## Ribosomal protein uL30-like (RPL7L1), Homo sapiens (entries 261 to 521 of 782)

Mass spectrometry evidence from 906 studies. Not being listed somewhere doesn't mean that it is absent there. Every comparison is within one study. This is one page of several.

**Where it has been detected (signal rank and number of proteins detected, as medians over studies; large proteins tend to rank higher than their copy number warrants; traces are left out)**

* N/TERT keratinocytes  #2000 of 4700 (1 study)
* pancreas  #2300 of 6300 (2 studies, 700 to 3800)
* RD cells (Homo sapiens with Enterovirus A71)  #1500 of 2600 (1 study)
* SNU-423 cells  #2300 of 6600 (1 study)
* NT2-D1 cells  #2000 of 4800 (1 study)
* Huh7 xenograft tumor (Homo sapiens with Mus musculus)  #1900 of 4400 (1 study)
* memory T cells  #2100 of 5500 (1 study)
* cervical squamous cell carcinoma cells  #2300 of 6300 (1 study)
* bone marrow plasma cells  #1800 of 3900 (1 study)
* MKN cells  #1400 of 2200 (1 study)
* HPAF-II cells  #2000 of 4900 (1 study)
* amniotic fluid cells  #1500 of 2700 (1 study)
* pleura  #2200 of 5500 (1 study)
* SK-N-BE(2) cells  #2400 of 6600 (2 studies, 1100 to 3700)
* MM.1S cells  #2200 of 5400 (7 studies, 1300 to 3700)
* telencephalic organoids  #2300 of 5900 (1 study)
* HFF-1 cells (Homo sapiens with Human betaherpesvirus 5)  #2100 of 5100 (1 study)
* lung endothelial cells  #2700 of 8500 (1 study)
* 2102Ep cells  #1700 of 3200 (1 study)
* THP-1 macrophages  #2100 of 5200 (6 studies, 2000 to 2700)
* NUGC cells  #1400 of 2200 (1 study)
* H1299 cells  #2300 of 5900 (2 studies, 2000 to 2600)
* AML cells  #2300 of 5800 (4 studies, 1400 to 3400)
* epidermal keratinocytes  #1700 of 3400 (2 studies, 1200 to 2300)
* A549-hACE2 cells (Homo sapiens with Severe acute respiratory syndrome coronavirus 2)  #2400 of 6700 (1 study)
* SNU-C5 cells (Homo sapiens with Escherichia coli)  #2800 of 9100 (1 study)
* PC-3 cells  #2400 of 6600 (8 studies, middle half 2000 to 2600)
* iPSC-derived myoblasts  #2200 of 5700 (1 study)
* CHLA-266 cells  #1600 of 2700 (1 study)
* SeAx cells  #1800 of 3500 (1 study)
* intracellular in epithelial cells (Pseudomonas aeruginosa with Homo sapiens)  #2000 of 4200 (1 study)
* fibroblasts (Homo sapiens with human cytomegalovirus)  #2500 of 6600 (1 study)
* neurons  #2300 of 5800 (1 study)
* bladder cancer cell lines  #2100 of 4900 (1 study)
* aortic endothelial cells  #2800 of 8600 (1 study)
* A549-hACE2 cells  #2500 of 6700 (1 study)
* granulosa cells  #2100 of 4600 (3 studies, 1900 to 2900)
* cerebral organoids  #2500 of 6800 (5 studies, 2000 to 3900)
* QH cells  #1800 of 3500 (1 study)
* HFFF-TERT fibroblasts (Homo sapiens with Human betaherpesvirus 5)  #2600 of 7000 (2 studies, 1900 to 3300)
* HGEK-16 gingival keratinocytes (Homo sapiens with Aggregatibacter aphrophilus with Aggregatibacter actinomycetemcomitans)  #1800 of 3300 (1 study)
* SNU-C5 cells  #2800 of 8000 (1 study)
* T47D cells  #2400 of 5900 (3 studies, 1400 to 2500)
* lymphoma cell lines  #3000 of 9100 (1 study)
* A549 cells (Homo sapiens with Severe acute respiratory syndrome coronavirus 2)  #2100 of 4500 (3 studies, 1700 to 2500)
* SQ20B cells  #1800 of 3200 (1 study)
* ARPE-19 cells  #2500 of 6600 (2 studies, 2000 to 3100)
* PL-21 cells  #2400 of 5700 (1 study)
* CCRF-CEM cells  #1900 of 3600 (1 study)
* MFM223 and MDA-MB-231 cells  #2600 of 6900 (1 study)
* lentoid bodies  #2900 of 8700 (1 study)
* KCNR cells  #2900 of 8700 (1 study)
* glioblastoma stem cells  #1800 of 3400 (1 study)
* TEX cells  #2600 of 6800 (1 study)
* VM-Cub-1 cells  #1500 of 2400 (1 study)
* iPSC-derived cardioids  #2100 of 4600 (1 study)
* acute myeloid leukemia cells  #2100 of 4300 (1 study)
* LM3 cells  #2300 of 5300 (1 study)
* craniopharyngioma  #1900 of 3600 (1 study)
* liver endothelial cells  #2900 of 8400 (1 study)
* P12-ICHIKAWA cells  #1800 of 3300 (1 study)
* naive pluripotent stem cells  #2100 of 4300 (1 study)
* Ishikawa cells  #2600 of 6800 (1 study)
* IGROV1 cells  #2300 of 5200 (1 study)
* pancreatic stroma  #2300 of 5300 (1 study)
* vertebra bone marrow  #2400 of 5400 (1 study)
* Caki-1 cells  #1900 of 3400 (1 study)
* Ramos cells  #2100 of 4500 (5 studies, 880 to 3900)
* Hs 578T cells  #2400 of 5600 (2 studies, 1800 to 3000)
* blood outgrowth endothelial cells  #2900 of 8300 (1 study)
* mobilized peripheral blood CD34+ cells  #2900 of 8300 (1 study)
* prostate cancer organoids  #2700 of 7100 (1 study)
* NIH:OVCAR-3 cells  #2300 of 4900 (1 study)
* activated CD4+ T cells  #1900 of 3400 (1 study)
* ECRF24 cells  #1900 of 3300 (1 study)
* HPDE cells  #1600 of 2500 (1 study)
* SET-2 cells  #2500 of 5900 (1 study)
* HFF-1 cells  #2400 of 5400 (3 studies, 2000 to 2500)
* keratinocytes  #2200 of 4600 (2 studies, 2000 to 2400)
* BT-20 cells  #3000 of 8100 (1 study)
* GSC456 glioblastoma stem cells  #2700 of 7000 (1 study)
* Hep3B2.1-7 cells  #2700 of 6600 (1 study)
* THP-1 macrophages (Homo sapiens with Vaccinia virus)  #2800 of 7200 (1 study)
* MKL-1 cells (Homo sapiens with Merkel cell polyomavirus)  #2100 of 3900 (1 study)
* WM-266-4 cells  #1600 of 2500 (1 study)
* peripheral blood leukocytes  #2100 of 4100 (1 study)
* RPE1 cells  #2200 of 4600 (3 studies, 1300 to 2400)
* hTERT RPE-1 cells  #2900 of 7800 (2 studies, 2500 to 3400)
* fibroblasts  #2500 of 5700 (6 studies, 1400 to 3800)
* LP-1 cells  #3000 of 8100 (1 study)
* H1975 cells  #1800 of 3000 (1 study)
* NBL-S cells  #2100 of 3900 (1 study)
* MOLT-16 cells  #1900 of 3400 (1 study)
* colorectal cancer organoids  #2600 of 6300 (2 studies, 2500 to 2800)
* HBEC3-KT cells  #2300 of 4600 (1 study)
* glioblastoma cells  #2700 of 6800 (4 studies, 1000 to 4100)
* peripheral blood leukemia cells  #2500 of 5600 (3 studies, 1900 to 2500)
* adipose-derived stem cells  #1900 of 3100 (1 study)
* MRC-5 cells (Homo sapiens with Simian adenovirus Y25 with Severe acute respiratory syndrome coronavirus 2)  #2600 of 5900 (1 study)
* valve interstitial cells  #2900 of 7600 (1 study)
* HGEK-16 gingival keratinocytes (Homo sapiens with Aggregatibacter aphrophilus)  #1900 of 3300 (1 study)
* ACHN cells  #2000 of 3400 (1 study)
* OKF6/TERT1 cells  #2200 of 4100 (1 study)
* HFFF-TERT fibroblasts (Homo sapiens with Vaccinia virus)  #2800 of 6900 (2 studies, 1600 to 4100)
* dermal fibroblasts  #2600 of 5900 (5 studies, 1000 to 3500)
* lymphoblastoid cells  #1800 of 2700 (1 study)
* RT-112 cells  #1700 of 2600 (1 study)
* HPB-ALL cells  #1900 of 3200 (1 study)
* hepatic stellate cells  #2700 of 6400 (1 study)
* hematopoietic stem cells  #2000 of 3500 (1 study)
* U251 cells  #2800 of 6600 (2 studies, 2700 to 2800)
* brain microvascular endothelial cells  #2400 of 4900 (5 studies, 1800 to 4700)
* BJ-5ta cells  #2700 of 6400 (1 study)
* BxPC-3 cells  #2000 of 3400 (2 studies)
* trophectoderm stem cells  #1900 of 3000 (1 study)
* OVSAHO cells  #2400 of 5000 (1 study)
* H226 cells  #1900 of 3100 (1 study)
* Burkitt lymphoma tumor  #2400 of 4900 (1 study)
* T cells  #2200 of 4000 (3 studies, 1200 to 3200)
* IMR-32 cells  #1900 of 3200 (1 study)
* KMS-34 cells  #2400 of 4700 (1 study)
* SUIT-2 cells  #1700 of 2500 (1 study)
* peripheral blood AML blasts  #2600 of 5500 (1 study)
* cancer-associated fibroblasts  #2900 of 6700 (2 studies, 2700 to 3000)
* iPSC-derived astrocytes  #2900 of 6800 (4 studies, 2700 to 4300)
* HK-2 cells (Homo sapiens with Severe acute respiratory syndrome coronavirus 2)  #2300 of 4300 (1 study)
* NB1 cells  #3200 of 8300 (2 studies, 2300 to 4100)
* organotypic epidermis  #2900 of 6700 (1 study)
* WaGa cells (Homo sapiens with Merkel cell polyomavirus)  #2300 of 4200 (1 study)
* HFFF-TERT fibroblasts  #2900 of 6900 (2 studies, 1600 to 4200)
* OCI-Ly1 cells  #3100 of 7900 (1 study)
* SUP-T1 cells  #2000 of 3100 (1 study)
* PEER cells  #2100 of 3400 (1 study)
* MRC-5 cells  #2400 of 4700 (2 studies, 1900 to 3000)
* CD4+CCR6+ T cells  #2500 of 5000 (1 study)
* HaCaT cells (Homo sapiens with Human alphaherpesvirus 1)  #2700 of 5800 (1 study)
* HGEK-16 gingival keratinocytes (Homo sapiens with Aggregatibacter actinomycetemcomitans)  #2100 of 3300 (1 study)
* A-498 cells  #2600 of 5300 (2 studies, 1900 to 3300)
* microglia  #3100 of 7200 (1 study)
* C-28/I2 cells  #2200 of 3800 (1 study)
* endothelial cells  #2400 of 4300 (1 study)
* intestinal epithelial cell monolayers  #2700 of 5500 (1 study)
* brainstem organoids  #2000 of 3000 (1 study)
* trophoblast stem cells  #2600 of 5200 (2 studies, 2000 to 3200)
* OECM-1 cells  #3000 of 6700 (1 study)
* cardiac endothelial cells  #3300 of 8400 (1 study)
* bone marrow mesenchymal progenitor cells  #2100 of 3500 (1 study)
* CD8+ CAR-T cells  #2900 of 6400 (1 study)
* H9 embryonic stem cells  #2500 of 4600 (1 study)
* OPM-2 cells  #3300 of 8100 (1 study)
* induced regulatory T cells  #2200 of 3500 (1 study)
* MAST109 cells  #3400 of 8700 (1 study)
* myotubes  #2200 of 3700 (2 studies, 1100 to 3300)
* enteroids  #2900 of 6300 (1 study)
* AsPC-1 cells  #2700 of 5300 (2 studies, 2500 to 2900)
* stem cell-derived cerebral organoids  #2800 of 5600 (1 study)
* NCI-H929 cells  #3400 of 8500 (1 study)
* meibomian gland carcinoma cells  #2300 of 3800 (1 study)
* kidney tubular epithelial cells  #3600 of 9200 (1 study)
* NALM-6 cells  #3400 of 8100 (1 study)
* UPMD2 cells  #2100 of 3200 (1 study)
* skin organoid epidermis  #3200 of 7100 (1 study)
* 92-1 cells  #2000 of 2900 (1 study)
* astrocytes (Homo sapiens with Human immunodeficiency virus 1 with Severe acute respiratory syndrome coronavirus 2)  #2800 of 5600 (1 study)
* neural stem cells  #3500 of 8400 (2 studies, 2300 to 4600)
* CD34+ bone marrow cells  #2400 of 4100 (1 study)
* NLF cells  #2300 of 3600 (1 study)
* AC16 cells  #3100 of 6500 (2 studies, 2000 to 4100)
* KGN cells  #2400 of 4100 (3 studies, 2000 to 2800)
* pelvis bone marrow  #2800 of 5500 (1 study)
* melanoma  #3300 of 7300 (1 study)
* HEK293A cells  #2500 of 4400 (1 study)
* 22Rv1 cells  #2700 of 5100 (8 studies, middle half 1800 to 3400)
* lung adenocarcinoma cells  #3200 of 7100 (2 studies, 1700 to 4700)
* WPMY-1 cells  #2100 of 3100 (1 study)
* articular chondrocytes  #3300 of 7200 (1 study)
* CaOV3 cells  #2700 of 5000 (1 study)
* MCF7 and T47D cells  #3300 of 7400 (1 study)
* cultured adipocytes  #3000 of 6000 (1 study)
* skin fibroblasts  #2600 of 4500 (5 studies, 1900 to 5700)
* BT-549 cells  #3200 of 7000 (3 studies, 2800 to 3500)
* MCF7-TR cells  #2200 of 3100 (1 study)
* SW48 cells  #2200 of 3400 (1 study)
* pluripotent stem cell-derived neurons  #2500 of 4100 (1 study)
* MOLT-4 cells  #3000 of 6100 (1 study)
* HCCLM3 cells  #3000 of 5800 (1 study)
* jejunal enteroids  #3200 of 6700 (1 study)
* EBC-1 cells  #3300 of 7100 (1 study)
* astrocytes  #2700 of 4800 (2 studies)
* colon organoids  #3400 of 7500 (1 study)
* iPSC-derived astrocytes (Homo sapiens with JC polyomavirus)  #3400 of 7600 (1 study)
* osteoblasts  #3300 of 7100 (1 study)
* PNT1A cells  #2900 of 5300 (1 study)
* iPSC-derived dopaminergic neurons  #3700 of 8800 (1 study)
* ovarian clear cell carcinoma cells  #3100 of 6100 (1 study)
* T2 cells  #2700 of 4700 (1 study)
* pancreatic cancer cell lines  #2400 of 3500 (1 study)
* gingival fibroblasts (Homo sapiens with Human alphaherpesvirus 1)  #2900 of 5200 (1 study)
* oral squamous cell carcinoma  #2700 of 4600 (1 study)
* endothelial colony forming cells  #3700 of 8300 (1 study)
* exocrine pancreas  #3100 of 5800 (2 studies, 2700 to 3500)
* KM12SM cells  #3300 of 6700 (1 study)
* iPSC-derived neuronal cells  #3600 of 7600 (1 study)
* astrocytes (Homo sapiens with Severe acute respiratory syndrome coronavirus 2)  #3100 of 5600 (1 study)
* hepatocytes  #3000 of 5100 (3 studies, 2900 to 3100)
* iPSC-derived neural cells  #3800 of 8300 (1 study)
* luminal progenitor cells  #3200 of 5800 (1 study)
* induced neurons  #3500 of 7000 (4 studies, 2200 to 5000)
* endometrium  #2600 of 4000 (1 study)
* A1847 cells  #2800 of 4400 (1 study)
* 143B cells  #2800 of 4500 (1 study)
* HEK293T cells (Homo sapiens with Severe acute respiratory syndrome coronavirus 2)  #3100 of 5200 (1 study)
* pericytes  #3400 of 6500 (1 study)
* skull bone marrow  #2800 of 4300 (1 study)
* Mast97 cells  #4000 of 8700 (1 study)
* coronary artery smooth muscle cells  #2700 of 4000 (1 study)
* ovarian tumor  #3700 of 7300 (3 studies, 3500 to 4400)
* KM12C cells  #3500 of 6800 (1 study)
* HPAC cells  #3400 of 6100 (1 study)
* mammary xenograft tumor (Homo sapiens with Mus musculus)  #3900 of 8100 (1 study)
* skin  #3100 of 5200 (3 studies, 1900 to 3600)
* brain organoids (Homo sapiens with Oropouche virus)  #3100 of 5200 (1 study)
* SK-OV-3 cells  #3100 of 4900 (2 studies, 3000 to 3100)
* cortical organoids  #3100 of 4900 (1 study)
* coronary artery endothelial cells  #3100 of 4800 (1 study)
* fibroblasts (Homo sapiens with Murine respirovirus)  #3800 of 7300 (1 study)
* head and neck squamous cell carcinoma tumor  #4300 of 9200 (1 study)
* 1BR3-hTERT cells  #3800 of 7400 (1 study)
* LM2 cells  #3800 of 7400 (1 study)
* bronchial epithelial cells  #3300 of 5500 (1 study)
* KM12L4a cells  #3500 of 5600 (1 study)
* liver metastasis  #3900 of 7000 (1 study)
* DKFZ-BT66 cells  #3500 of 5700 (1 study)
* JJN-3 cells  #4200 of 8400 (1 study)
* liver  #3900 of 7000 (3 studies, 3900 to 4200)
* kidney tubulointerstitium  #3800 of 6800 (1 study)
* bronchial epithelial cells (Homo sapiens with Severe acute respiratory syndrome coronavirus 2)  #3400 of 5400 (1 study)
* DKFZ-BT40 cells  #3500 of 5600 (1 study)
* peripheral blood mononuclear cells  #3700 of 6300 (2 studies, 3400 to 4000)
* bronchial epithelial cells (Homo sapiens with Severe acute respiratory syndrome-related coronavirus)  #3500 of 5400 (1 study)
* lung microvascular endothelial cells  #3200 of 4600 (1 study)
* bone marrow mesenchymal stromal cells  #3600 of 5800 (1 study)
* lung  #4700 of 9800 (2 studies, 3400 to 6000)
* Ewing sarcoma cells  #4100 of 7300 (1 study)
* colorectal tumor  #4300 of 8000 (2 studies, 3100 to 5600)
* tonsil  #3400 of 5000 (1 study)
* pericytes (Homo sapiens with Human immunodeficiency virus 1 with Severe acute respiratory syndrome coronavirus 2)  #3900 of 6500 (1 study)
* placenta barrier model  #4100 of 7000 (1 study)
* synovial fibroblasts  #3800 of 6000 (1 study)
* KURAMOCHI cells  #3500 of 5100 (1 study)
* breast  #4000 of 6600 (2 studies, 2900 to 5100)
* HFFF-TERT fibroblasts (Homo sapiens with human cytomegalovirus)  #3700 of 5800 (1 study)
* induced hepatocytes  #3800 of 5900 (1 study)
* iPSC-derived microglia  #4100 of 6700 (2 studies, 3600 to 4600)
* pericytes (Homo sapiens with Severe acute respiratory syndrome coronavirus 2)  #4000 of 6500 (1 study)
* CD34+ hematopoietic stem/progenitor cells  #4200 of 7000 (1 study)
* pelvis  #3700 of 5400 (1 study)
* RC-K8 cells  #4500 of 7800 (1 study)
* brain  #4000 of 6300 (1 study)
* pancreatic islets  #4200 of 6900 (1 study)
* cardiac organoids  #4200 of 6600 (1 study)